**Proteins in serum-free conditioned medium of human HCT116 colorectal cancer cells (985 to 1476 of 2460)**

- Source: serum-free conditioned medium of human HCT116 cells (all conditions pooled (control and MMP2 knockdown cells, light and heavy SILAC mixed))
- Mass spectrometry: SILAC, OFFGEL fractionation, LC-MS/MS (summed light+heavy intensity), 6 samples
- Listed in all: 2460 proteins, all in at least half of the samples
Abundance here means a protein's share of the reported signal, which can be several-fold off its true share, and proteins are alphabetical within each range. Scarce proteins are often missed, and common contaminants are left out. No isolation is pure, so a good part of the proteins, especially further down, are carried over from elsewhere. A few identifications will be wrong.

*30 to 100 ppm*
- AAMP [Q13685] [known location: cell membrane and cytoplasm]
- AAR2 [Q9Y312]
- ABI1 [Q8IZP0] [known location: cytoplasm and nucleus]
- ABRACL [Q9P1F3]
- ACBD3 [Q9H3P7] [known location: Golgi and mitochondrion]
- ACP1 [P24666] [known location: cytoplasm]
- ADGRL1 [O94910] [known location: cell membrane and cell projection]
- ADPRS [Q9NX46] [known location: nucleus and cytoplasm]
- AGL [P35573] [known location: cytoplasm]
- AIP [O00170] [known location: cytoplasm]
- AKR7A2 [O43488] [known location: mitochondrion and Golgi]
- ALDH7A1 [P49419] [known location: cytoplasm and cytosol]
- ANXA4 [P09525] [known location: zymogen granule membrane]
- AP1G1 [O43747] [known location: Golgi and cytoplasmic vesicle]
- AP2M1 [Q96CW1] [known location: cell membrane and membrane]
- API5 [Q9BZZ5] [known location: nucleus and cytoplasm]
- APRT [P07741] [known location: cytoplasm]
- ARFIP1 [P53367] [known location: Golgi]
- ARHGAP18 [Q8N392] [known location: cytoplasm]
- ARIH1 [Q9Y4X5] [known location: cytoplasm and nucleus]
- ARMT1 [Q9H993]
- ARPC3 [O15145] [known location: cytoplasm and cytoskeleton]
- ARPC4 [P59998] [known location: cytoplasm and cytoskeleton]
- ARPC5 [O15511] [known location: cytoplasm and cytoskeleton]
- ARPC5L [Q9BPX5] [known location: cytoplasm and cytoskeleton]
- ASMTL [O95671]
- ASS1 [P00966] [known location: cytoplasm and cytosol]
- ATP6V1B2 [P21281] [known location: apical cell membrane and melanosome]
- B4GALT3 [O60512] [known location: Golgi]
- B4GALT4 [O60513] [known location: Golgi and secreted]
- B4GAT1 [O43505] [known location: Golgi]
- BAIAP2 [Q9UQB8] [known location: cytoplasm and membrane]
- BCAM [P50895] [known location: cell membrane]
- BOLA2 [Q9H3K6] [known location: cytoplasm and nucleus]
- BPNT2 [Q9NX62] [known location: Golgi]
- BZW1 [Q7L1Q6]
- BZW2 [Q9Y6E2] [known location: cytoplasm]
- C1GALT1C1 [Q96EU7] [known location: membrane]
- C1RL [Q9NZP8] [known location: secreted]
- CAB39 [Q9Y376] [known location: cytoplasm]
- CACHD1 [Q5VU97] [known location: membrane]
- CADM4 [Q8NFZ8] [known location: membrane]
- CALU [O43852] [known location: endoplasmic reticulum and Golgi]
- CAPN2 [P17655] [known location: cytoplasm and cell membrane]
- CAT [P04040] [known location: peroxisome]
- CBX5 [P45973] [known location: nucleus and chromosome]
- CCAR2 [Q8N163] [known location: nucleus and cytoplasm]
- CCDC124 [Q96CT7] [known location: cytoplasm and cytoskeleton]
- CD46 [P15529] [known location: cytoplasmic vesicle and secretory vesicle]
- CDA [P32320]
- CDC42 [P60953] [known location: cell membrane and cytoplasm]
- CFD [P00746] [known location: secreted]
- CHD4 [Q14839] [known location: nucleus and cytoplasm]
- CHD7 [Q9P2D1] [known location: nucleus and nucleolus]
- CHRD [Q9H2X0] [known location: secreted]
- CKAP5 [Q14008] [known location: cytoplasm and cytoskeleton]
- CLTA [P09496] [known location: cytoplasmic vesicle membrane and membrane]
- CMBL [Q96DG6] [known location: cytoplasm and cytosol]
- CNPY2 [Q9Y2B0] [known location: endoplasmic reticulum]
- COPS3 [Q9UNS2] [known location: cytoplasm and nucleus]
- COPS7A [Q9UBW8] [known location: cytoplasm and nucleus]
- COPS8 [Q99627] [known location: cytoplasm and nucleus]
- CPNE3 [O75131] [known location: nucleus and cytoplasm]
- CR2 [P20023] [known location: cell membrane]
- CRK [P46108] [known location: cytoplasm and cell membrane]
- CRYZ [Q08257] [known location: cytoplasm]
- CSDE1 [O75534] [known location: cytoplasm and stress granule]
- CSF1 [P09603] [known location: cell membrane and secreted]
- CSNK2A1/CSNK2A3 [P68400] [known location: nucleus]
- CSNK2B [P67870] [known location: nucleus]
- CSTF1 [Q05048] [known location: nucleus]
- CTBS [Q01459] [known location: lysosome]
- CTHRC1 [Q96CG8] [known location: secreted and extracellular space]
- CTNNB1 [P35222] [known location: cytoplasm and nucleus]
- CTPS1 [P17812] [known location: cytoplasm and cytosol]
- CTSA [P10619] [known location: lysosome]
- CTSL [P07711] [known location: lysosome and apical cell membrane]
- CTSV [O60911] [known location: lysosome]
- CUL1 [Q13616]
- CUL2 [Q13617] [known location: nucleus]
- CUL3 [Q13618] [known location: nucleus and Golgi]
- CUTC [Q9NTM9] [known location: cytoplasm and nucleus]
- CWF19L1 [Q69YN2]
- CYCS [P99999] [known location: mitochondrion]
- CZIB [Q9NWV4]
- DBN1 [Q16643] [known location: cytoplasm and cell projection]
- DCK [P27707] [known location: nucleus]
- DCTD [P32321]
- DCTN1 [Q14203] [known location: cytoplasm and cytoskeleton]
- DDAH1 [O94760]
- DDAH2 [O95865] [known location: cytoplasm and mitochondrion]
- DENR [O43583] [known location: cytoplasm]
- DHPS [P49366]
- DIP2B [Q9P265] [known location: cell projection and dendrite]
- DLG1 [Q12959] [known location: cell membrane and basolateral cell membrane]
- DNAJA2 [O60884] [known location: membrane]
- DNAJB1 [P25685] [known location: cytoplasm and nucleus]
- DNM1L [O00429] [known location: cytoplasm and cytosol]
- DNM2 [P50570] [known location: cytoplasm and cytoskeleton]
- DNMT1 [P26358] [known location: nucleus]
- DPY30 [Q9C005] [known location: nucleus and Golgi]
- DR1 [Q01658] [known location: nucleus]
- DTD1 [Q8TEA8] [known location: nucleus and cytoplasm]
- DYNC1I2 [Q13409] [known location: cytoplasm and cytoskeleton]
- DYNLL1 [P63167] [known location: cytoplasm and cytoskeleton]
- ECE1 [P42892] [known location: cell membrane]
- ECHDC1 [Q9NTX5] [known location: cytoplasm and cytosol]
- ECHS1 [P30084] [known location: mitochondrion]
- ECM1 [Q16610] [known location: secreted and extracellular space]
- EEA1 [Q15075] [known location: cytoplasm and early endosome membrane]
- EFNA3 [P52797] [known location: cell membrane]
- EFNA4 [P52798] [known location: cell membrane and secreted]
- EIF2S2 [P20042] [known location: cytoplasm and cytosol]
- EIF3J [O75822] [known location: cytoplasm]
- EIF4G1 [Q04637] [known location: cytoplasm and nucleus]
- EIF4H [Q15056] [known location: cytoplasm and perinuclear region]
- EMG1 [Q92979] [known location: nucleus and nucleolus]
- EML2 [O95834] [known location: cytoplasm and cytoskeleton]
- EML4 [Q9HC35] [known location: cytoplasm and cytoskeleton]
- ENAH [Q8N8S7] [known location: cytoplasm and cytoskeleton]
- ERAP1 [Q9NZ08] [known location: endoplasmic reticulum]
- ERP44 [Q9BS26] [known location: endoplasmic reticulum]
- EXOSC2 [Q13868] [known location: cytoplasm and nucleus]
- EXOSC9 [Q06265] [known location: cytoplasm and nucleus]
- F1MMP5
- FAHD1 [Q6P587] [known location: mitochondrion and cytoplasm]
- FAM50A [Q14320] [known location: nucleus]
- FARSB [Q9NSD9] [known location: cytoplasm]
- FGFR1 [P11362] [known location: cell membrane and nucleus]
- FGFR4 [P22455] [known location: cell membrane and endosome]
- FGFRL1 [Q8N441] [known location: membrane]
- FIP1L1 [Q6UN15] [known location: nucleus]
- FKBP2 [P26885] [known location: endoplasmic reticulum]
- FUCA1 [P04066] [known location: lysosome]
- GALM [Q96C23] [known location: cytoplasm]
- GALNT10 [Q86SR1] [known location: Golgi]
- GALNT18 [Q6P9A2] [known location: Golgi]
- GBE1 [Q04446]
- GCLC [P48506]
- GLA [P06280] [known location: lysosome]
- GLRX [P35754] [known location: cytoplasm]
- GMPR2 [Q9P2T1]
- GNAI1 [P63096] [known location: nucleus and cytoplasm]
- GNB1 [P62873]
- GPS1 [Q13098] [known location: cytoplasm and nucleus]
- GSPT1 [P15170]
- GTF2F2 [P13984] [known location: nucleus]
- GYG1 [P46976] [known location: cytoplasm and nucleus]
- H2BC26/H2BC21/H2BC3/… [Q8N257] [known location: nucleus and chromosome]
- HADH [Q16836] [known location: mitochondrion]
- HAGH [Q16775] [known location: mitochondrion and cytoplasm]
- HCFC1 [P51610] [known location: cytoplasm and nucleus]
- HDAC1 [Q13547] [known location: nucleus]
- HEBP1 [Q9NRV9] [known location: cytoplasm]
- HEBP2 [Q9Y5Z4] [known location: cytoplasm and mitochondrion]
- HEXA [P06865] [known location: lysosome]
- HIBCH [Q6NVY1] [known location: mitochondrion]
- HK1 [P19367] [known location: mitochondrion and cytoplasm]
- HMGCS1 [Q01581] [known location: cytoplasm]
- HNRNPA0 [Q13151] [known location: nucleus]
- HS6ST2 [Q96MM7] [known location: membrane]
- IARS1 [P41252] [known location: cytoplasm and cytosol]
- IDI1 [Q13907] [known location: peroxisome]
- IFI30 [P13284] [known location: secreted and lysosome]
- IFT25 [Q9Y547] [known location: cell projection and cilium]
- IRF2BPL [Q9H1B7] [known location: nucleus]
- ITGA3 [P26006] [known location: cell membrane and cell projection]
- ITGA6 [P23229] [known location: cell membrane]
- ITM2B [Q9Y287] [known location: Golgi and cell membrane]
- ITPA [Q9BY32] [known location: cytoplasm]
- JUP [P14923] [known location: cell junction and adherens junction]
- L1CAM [P32004] [known location: cell membrane and cell projection]
- LAMB2 [P55268] [known location: secreted and extracellular space]
- LAMP1 [P11279] [known location: lysosome and endosome membrane]
- LAMTOR3 [Q9UHA4] [known location: late endosome membrane]
- LANCL1 [O43813] [known location: cytoplasm and cell membrane]
- LCN2 [P80188] [known location: secreted and cytoplasmic granule lumen]
- LGMN [Q99538] [known location: lysosome]
- LIN7C/LIN7A [Q9NUP9] [known location: cell membrane and basolateral cell membrane]
- LSM4 [Q9Y4Z0] [known location: nucleus]
- LSM8 [O95777] [known location: nucleus]
- LYAR [Q9NX58] [known location: nucleus and nucleolus]
- LYPLA2 [O95372] [known location: cytoplasm]
- MAN1A2 [O60476] [known location: Golgi]
- MAN1B1 [Q9UKM7] [known location: endoplasmic reticulum]
- MAT2B [Q9NZL9]
- MCM5 [P33992] [known location: nucleus and chromosome]
- MCMBP [Q9BTE3] [known location: nucleus]
- MEMO1 [Q9Y316]
- METAP1 [P53582] [known location: cytoplasm]
- MIA3 [Q5JRA6] [known location: endoplasmic reticulum]
- MICB [Q29980] [known location: cell membrane]
- MIF [P14174] [known location: secreted and cytoplasm]
- MOB1A/MOB1B [Q9H8S9]
- MRPL12 [P52815] [known location: mitochondrion]
- MTDH [Q86UE4] [known location: endoplasmic reticulum and nucleus]
- MTREX [P42285] [known location: nucleus and nucleoplasm]
- NAA25 [Q14CX7] [known location: cytoplasm]
- NCKAP1 [Q9Y2A7] [known location: cell membrane and cell projection]
- NDRG1 [Q92597] [known location: cytoplasm and cytosol]
- NHLRC2 [Q8NBF2] [known location: cytoplasm and cytosol]
- NIBAN2 [Q96TA1] [known location: cytoplasm and cytosol]
- NIP7 [Q9Y221] [known location: nucleus and nucleolus]
- NLGN2 [Q8NFZ4] [known location: cell membrane and postsynaptic cell membrane]
- NLN [Q9BYT8] [known location: mitochondrion and cytoplasm]
- NONO [Q15233] [known location: nucleus and nucleolus]
- NPLOC4 [Q8TAT6] [known location: cytoplasm and cytosol]
- NPTXR [O95502] [known location: membrane]
- NRDC [O43847] [known location: mitochondrion and cell projection]
- NT5C2 [P49902] [known location: cytoplasm and cytosol]
- NT5E [P21589] [known location: cell membrane]
- NUDCD1 [Q96RS6] [known location: cytoplasm and nucleus]
- NUDT2 [P50583]
- NXN [Q6DKJ4] [known location: cytoplasm and cytosol]
- OGA [O60502] [known location: nucleus and cytoplasm]
- OGFOD1 [Q8N543] [known location: cytoplasm and nucleus]
- OGFR [Q9NZT2] [known location: cytoplasm and nucleus]
- OLFML2A [Q68BL7] [known location: secreted]
- PABPC4 [Q13310] [known location: cytoplasm]
- PCBD1 [P61457] [known location: cytoplasm and nucleus]
- PCOLCE2 [Q9UKZ9] [known location: secreted]
- PDIA5 [Q14554] [known location: endoplasmic reticulum]
- PDLIM1 [O00151] [known location: cytoplasm and cytoskeleton]
- PDXK [O00764] [known location: cytoplasm and cytosol]
- PFAS [O15067] [known location: cytoplasm]
- PFDN1 [O60925]
- PFDN4 [Q9NQP4] [known location: nucleus and cytoplasm]
- PFDN6 [O15212]
- PFKM [P08237] [known location: cytoplasm]
- PIN1 [Q13526] [known location: nucleus and cytoplasm]
- PIN4 [Q9Y237] [known location: nucleus and nucleolus]
- PITPNA [Q00169] [known location: cytoplasm and nucleus]
- PLCB3 [Q01970] [known location: cytoplasm and membrane]
- PLRG1 [O43660] [known location: nucleus]
- PLS1 [Q14651] [known location: cytoplasm and cell projection]
- PNN [Q9H307] [known location: nucleus and cell junction]
- PNPO [Q9NVS9]
- POLR2G [P62487] [known location: nucleus]
- POLR2H [P52434] [known location: nucleus and nucleolus]
- POSTN [Q15063] [known location: Golgi and secreted]
- PPA2 [Q9H2U2] [known location: mitochondrion]
- PPP1R7 [Q15435] [known location: nucleus]
- PPP2R2A [P63151]
- PPWD1 [Q96BP3] [known location: nucleus]
- PRCP [P42785] [known location: lysosome]
- PRKACA/PRKACB [P17612] [known location: cytoplasm and cell membrane]
- PRKDC [P78527] [known location: nucleus and nucleolus]
- PRMT5 [O14744] [known location: cytoplasm and nucleus]
- PROM1 [O43490] [known location: apical cell membrane and cell projection]
- PRPF4 [O43172] [known location: nucleus]
- PRPF40A [O75400] [known location: nucleus]
- PRPF8 [Q6P2Q9] [known location: nucleus]
- PRPS1 [P60891]
- PRPSAP2 [O60256]
- PRSS8 [Q16651] [known location: cell membrane and secreted]
- PSMD10 [O75832] [known location: cytoplasm and nucleus]
- PSMD12 [O00232]
- PSMD5 [Q16401]
- PSMD8 [P48556]
- PSME3IP1 [Q9GZU8] [known location: nucleus]
- PSPC1 [Q8WXF1] [known location: nucleus and nucleolus]
- PTPN11 [Q06124] [known location: cytoplasm and nucleus]
- PTPRJ [Q12913] [known location: cell membrane and cell projection]
- PUDP [Q08623]
- QARS1 [P47897] [known location: cytoplasm and cytosol]
- RAB1A [P62820] [known location: Golgi and endoplasmic reticulum]
- RAB7A [P51149] [known location: cytoplasmic vesicle and phagosome membrane]
- RAC1/RAC2 [P63000] [known location: cell membrane and melanosome]
- RANBP3 [Q9H6Z4] [known location: cytoplasm and nucleus]
- RBM25 [P49756] [known location: nucleus and cytoplasm]
- RBM3 [P98179] [known location: nucleus and cytoplasm]
- RBX1 [P62877] [known location: cytoplasm and nucleus]
- RC3H2 [Q9HBD1] [known location: cytoplasm and p-body]
- REXO2 [Q9Y3B8] [known location: mitochondrion and cytoplasm]
- RMDN1 [Q96DB5] [known location: cytoplasm and cytoskeleton]
- RPL17 [P18621] [known location: cytoplasm]
- RPL19 [P84098] [known location: cytoplasm]
- RPL22 [P35268] [known location: cytoplasm]
- RPL24 [P83731] [known location: cytoplasm]
- RPL27A [P46776] [known location: cytoplasm]
- RPL29 [P47914] [known location: cytoplasm]
- RPL31 [P62899] [known location: cytoplasm]
- RPL32 [P62910] [known location: cytoplasm]
- RPL37A [P61513] [known location: cytoplasm]
- RPL4 [P36578] [known location: cytoplasm]
- RPL6 [Q02878] [known location: cytoplasm and cytosol]
- RPL8 [P62917] [known location: cytoplasm]
- RPL9 [P32969] [known location: cytoplasm]
- RPS10 [P46783] [known location: cytoplasm and nucleus]
- RPS11 [P62280] [known location: cytoplasm and nucleus]
- RPS14 [P62263] [known location: cytoplasm and nucleus]
- RPS16 [P62249] [known location: cytoplasm and nucleus]
- RPS18 [P62269] [known location: cytoplasm]
- RPS19 [P39019] [known location: cytoplasm and nucleus]
- RPS21 [P63220] [known location: cytoplasm and cytosol]
- RPS24 [P62847] [known location: cytoplasm and nucleus]
- RPS25 [P62851] [known location: cytoplasm]
- RPS26/RPS26P11 [P62854] [known location: cytoplasm and cytosol]
- RPS27 [P42677] [known location: cytoplasm and nucleus]
- RPS3A [P61247] [known location: cytoplasm and nucleus]
- RPS4X/RPS4Y1 [P62701] [known location: cytoplasm and nucleus]
- RPS5 [P46782] [known location: cytoplasm and nucleus]
- RPS6 [P62753] [known location: cytoplasm and nucleus]
- RPS8 [P62241] [known location: cytoplasm and membrane]
- RTBDN [Q9BSG5] [known location: secreted and extracellular space]
- RTCB [Q9Y3I0] [known location: nucleus and cytoplasm]
- RTN4 [Q9NQC3] [known location: endoplasmic reticulum and cell membrane]
- RTN4R [Q9BZR6] [known location: cell membrane and membrane raft]
- S100A2 [Q5RHS7]
- SARNP [P82979] [known location: nucleus]
- SART3 [Q15020] [known location: nucleus and nucleoplasm]
- SCLY [Q96I15] [known location: cytoplasm and cytosol]
- SCP2 [P22307] [known location: peroxisome and cytoplasm]
- SEC13 [P55735] [known location: cytoplasmic vesicle and copii-coated vesicle membrane]
- SEC23B [Q15437] [known location: cytoplasmic vesicle and copii-coated vesicle membrane]
- SEC23IP [Q9Y6Y8] [known location: cytoplasmic vesicle and copii-coated vesicle membrane]
- SEC24D [O94855] [known location: cytoplasmic vesicle and copii-coated vesicle membrane]
- SEPTIN8 [Q92599] [known location: cytoplasm and cytoskeleton]
- SERPINA5 [P05154] [known location: secreted and extracellular space]
- SERPINF1 [P36955] [known location: secreted and melanosome]
- SETD7 [Q8WTS6] [known location: nucleus and chromosome]
- SEZ6L2 [Q6UXD5] [known location: cell membrane and endoplasmic reticulum]
- SF1 [Q15637] [known location: nucleus]
- SF3B1 [O75533] [known location: nucleus]
- SHISA5 [Q8N114] [known location: endoplasmic reticulum and nucleus]
- SIL1 [Q9H173] [known location: endoplasmic reticulum]
- SLC12A6 [Q9UHW9] [known location: cell membrane and basolateral cell membrane]
- SLC39A6 [Q13433] [known location: cell membrane and cell projection]
- SLIT2 [O94813] [known location: secreted]
- SMC1A [Q14683] [known location: nucleus and chromosome]
- SMC3 [Q9UQE7] [known location: nucleus and chromosome]
- SMYD5 [Q6GMV2] [known location: cytoplasm]
- SNRNP40 [Q96DI7] [known location: nucleus]
- SNRPB2 [P08579] [known location: nucleus]
- SPARCL1 [Q14515] [known location: secreted and extracellular space]
- SPR [P35270] [known location: cytoplasm]
- SPRING1 [Q9H741] [known location: Golgi]
- SRI [P30626] [known location: cytoplasm and sarcoplasmic reticulum membrane]
- SRP14 [P37108] [known location: cytoplasm]
- SRSF6 [Q13247] [known location: nucleus]
- SRSF9 [Q13242] [known location: nucleus]
- ST6GAL1 [P15907] [known location: Golgi and secreted]
- STK24 [Q9Y6E0] [known location: cytoplasm and nucleus]
- STRN3 [Q13033] [known location: cytoplasm and membrane]
- SUGT1 [Q9Y2Z0] [known location: cytoplasm and nucleus]
- SUMF1 [Q8NBK3] [known location: endoplasmic reticulum]
- TARDBP [Q13148] [known location: nucleus and cytoplasm]
- TCEA1 [P23193] [known location: nucleus]
- TCERG1 [O14776] [known location: nucleus]
- TCOF1 [Q13428] [known location: nucleus and nucleolus]
- TFG [Q92734] [known location: endoplasmic reticulum]
- THRAP3 [Q9Y2W1] [known location: nucleus and nucleoplasm]
- THUMPD1 [Q9NXG2]
- TIAL1 [Q01085] [known location: nucleus and cytoplasm]
- TICAM2/TMED7 [Q86XR7] [known location: cytoplasm and Golgi]
- TIMM8A [O60220] [known location: mitochondrion]
- TINAGL1 [Q9GZM7] [known location: secreted]
- TJP1 [Q07157] [known location: cell membrane and cell junction]
- TK1 [P04183] [known location: cytoplasm]
- TNFRSF21 [O75509] [known location: cell membrane]
- TOMM70 [O94826] [known location: mitochondrion]
- TOR1B [O14657] [known location: endoplasmic reticulum and nucleus]
- TPP1 [O14773] [known location: lysosome and melanosome]
- TRA2A [Q13595] [known location: nucleus]
- TRIP10 [Q15642] [known location: cytoplasm and cytoskeleton]
- TSG101 [Q99816] [known location: cytoplasm and early endosome membrane]
- TUFM [P49411] [known location: mitochondrion]
- TWF1 [Q12792] [known location: cytoplasm and cytoskeleton]
- TXNL4A [P83876] [known location: nucleus]
- U2AF1/U2AF1L4 [Q01081] [known location: nucleus]
- U2SURP [O15042] [known location: nucleus]
- UBE2M [P61081]
- UBE2O [Q9C0C9] [known location: cytoplasm and nucleus]
- UBE2S [Q16763]
- UBFD1 [O14562]
- UBLCP1 [Q8WVY7] [known location: nucleus]
- UFD1 [Q92890] [known location: nucleus and cytoplasm]
- ULBP2 [Q9BZM5] [known location: cell membrane and endoplasmic reticulum]
- UPF1 [Q92900] [known location: cytoplasm and p-body]
- USP14 [P54578] [known location: cytoplasm and cell membrane]
- USP39 [Q53GS9] [known location: nucleus]
- UXS1 [Q8NBZ7] [known location: Golgi]
- VARS1 [P26640]
- VASP [P50552] [known location: cytoplasm and cytoskeleton]
- VEGFA [P15692] [known location: cytoplasm and nucleus]
- VPS28 [Q9UK41] [known location: cell membrane and late endosome membrane]
- WDR45B [Q5MNZ6] [known location: preautophagosomal structure and lysosome]
- WDR82 [Q6UXN9] [known location: nucleus and chromosome]
- XRCC4 [Q13426] [known location: nucleus and chromosome]
- YBX3 [P16989] [known location: cytoplasm and nucleus]
- YTHDF2 [Q9Y5A9] [known location: cytoplasm and cytosol]
- YTHDF3/YTHDF1 [Q7Z739] [known location: cytoplasm and cytosol]
- ZC3H15 [Q8WU90] [known location: cytoplasm and nucleus]
- ZNF207 [O43670] [known location: nucleus and chromosome]
- ZYX [Q15942] [known location: cytoplasm and cytoskeleton]

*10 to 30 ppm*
- ACAT1 [P24752] [known location: mitochondrion]
- APIP [Q96GX9] [known location: cytoplasm]
- APLP1 [P51693] [known location: cell membrane and cytoplasm]
- BID [P55957] [known location: cytoplasm and mitochondrion]
- CALD1 [Q05682] [known location: cytoplasm and cytoskeleton]
- CIAO1 [O76071] [known location: cytoplasm]
- CNPY3 [Q9BT09] [known location: endoplasmic reticulum]
- COX6B1 [P14854] [known location: mitochondrion]
- CPSF2 [Q9P2I0] [known location: nucleus]
- CRYZL1 [O95825] [known location: early endosome]
- CS [O75390] [known location: mitochondrion]
- CSTF2 [P33240] [known location: nucleus]
- CUL4B [Q13620] [known location: cytoplasm and nucleus]
- CXCL16 [Q9H2A7] [known location: cell membrane and secreted]
- DDX5 [P17844] [known location: nucleus and nucleolus]
- DIS3 [Q9Y2L1] [known location: cytoplasm and nucleus]
- DPYSL3 [Q14195] [known location: cytoplasm and cell projection]
- DRG1 [Q9Y295] [known location: nucleus and cytoplasm]
- DYNC1H1 [Q14204] [known location: cytoplasm and cytoskeleton]
- EHD1 [Q9H4M9] [known location: recycling endosome membrane and early endosome membrane]
- FARSA [Q9Y285] [known location: cytoplasm]
- FAS [P25445] [known location: cell membrane and membrane raft]
- FGFBP1 [Q14512] [known location: secreted and extracellular space]
- FNTA [P49354]
- FTO [Q9C0B1] [known location: nucleus and cytoplasm]
- FUT8 [Q9BYC5] [known location: Golgi]
- GEMIN5 [Q8TEQ6] [known location: nucleus and nucleoplasm]
- GM2A [P17900] [known location: lysosome]
- GNPNAT1 [Q96EK6] [known location: Golgi and endosome membrane]
- GYS1 [P13807]
- HEXIM1 [O94992] [known location: nucleus and cytoplasm]
- HMGA2 [P52926] [known location: nucleus]
- HMGN1 [P05114] [known location: nucleus and cytoplasm]
- HNRNPLL [Q8WVV9]
- HP1BP3 [Q5SSJ5] [known location: nucleus and chromosome]
- HSBP1 [O75506] [known location: nucleus]
- HSPA4L [O95757] [known location: cytoplasm and nucleus]
- IGBP1 [P78318] [known location: cytoplasm]
- IL18 [Q14116] [known location: cytoplasm and cytosol]
- KIAA0319L [Q8IZA0] [known location: cytoplasmic granule membrane and Golgi]
- LAMA3 [Q16787] [known location: secreted and extracellular space]
- LNPEP [Q9UIQ6] [known location: cell membrane and secreted]
- LYPLA1 [O75608] [known location: cytoplasm and cell membrane]
- MARCKSL1 [P49006] [known location: cytoplasm and cytoskeleton]
- MEGF8 [Q7Z7M0] [known location: membrane]
- MGAT1 [P26572] [known location: Golgi and cytoplasm]
- MMP11 [P24347] [known location: secreted and extracellular space]
- MYG1 [Q9HB07] [known location: nucleus and nucleoplasm]
- NDUFAB1 [O14561] [known location: mitochondrion]
- NEDD8 [Q15843] [known location: nucleus]
- NQO2 [P16083] [known location: cytoplasm]
- NRBP1 [Q9UHY1] [known location: cytoplasm and cell cortex]
- NUDT9 [Q9BW91] [known location: mitochondrion]
- P3H1 [Q32P28] [known location: endoplasmic reticulum and secreted]
- PALLD [Q8WX93] [known location: cytoplasm and cytoskeleton]
- PDCD10 [Q9BUL8] [known location: cytoplasm and Golgi]
- PFKL [P17858] [known location: cytoplasm]
- POMK [Q9H5K3] [known location: endoplasmic reticulum]
- PPP4R2 [Q9NY27] [known location: cytoplasm and cytoskeleton]
- PPP6C [O00743] [known location: mitochondrion and cytoplasm]
- PRPS2 [P11908]
- PRPSAP1 [Q14558]
- PSMG3 [Q9BT73]
- PSPH [P78330] [known location: cytoplasm and cytosol]
- PYCR1 [P32322] [known location: mitochondrion]
- RAE1 [P78406] [known location: cytoplasm and nucleus]
- RBBP9 [O75884]
- RGS10 [O43665] [known location: cytoplasm and cytosol]
- RPS15 [P62841] [known location: cytoplasm]
- RPS28 [P62857] [known location: cytoplasm and cytosol]
- SEC23A [Q15436] [known location: cytoplasmic vesicle and copii-coated vesicle membrane]
- SEMA4C [Q9C0C4] [known location: postsynaptic density membrane and cytoplasmic vesicle]
- SEMA4D [Q92854] [known location: cell membrane]
- SEPTIN10 [Q9P0V9] [known location: cytoplasm and cytoskeleton]
- SIRPB1/SIRPA/SIRPG [Q5TFQ8] [known location: membrane]
- SLTM [Q9NWH9] [known location: nucleus]
- SMARCC2 [Q8TAQ2] [known location: nucleus]
- SMNDC1 [O75940] [known location: nucleus and cajal body]
- SMPDL3B [Q92485] [known location: secreted and cell membrane]
- SNX6 [Q9UNH7] [known location: early endosome and early endosome membrane]
- SOD2 [P04179] [known location: mitochondrion]
- SPOCK3 [Q9BQ16] [known location: secreted and extracellular space]
- STXBP2 [Q15833]
- SUCLG1 [P53597] [known location: mitochondrion]
- SUMF2 [Q8NBJ7] [known location: endoplasmic reticulum]
- SUPT6H [Q7KZ85] [known location: nucleus]
- TATDN1 [Q6P1N9] [known location: nucleus]
- TERF2IP [Q9NYB0] [known location: nucleus and cytoplasm]
- THYN1 [Q9P016] [known location: nucleus]
- TIGAR [Q9NQ88] [known location: cytoplasm and nucleus]
- TPP2 [P29144] [known location: cytoplasm and nucleus]
- TRIM25 [Q14258] [known location: cytoplasm and stress granule]
- TSPAN14 [Q8NG11] [known location: cell membrane]
- TTLL12 [Q14166] [known location: cytoplasm and midbody]
- UBR7 [Q8N806]
- USP15 [Q9Y4E8] [known location: cytoplasm and nucleus]
- VPS4B [O75351] [known location: late endosome membrane]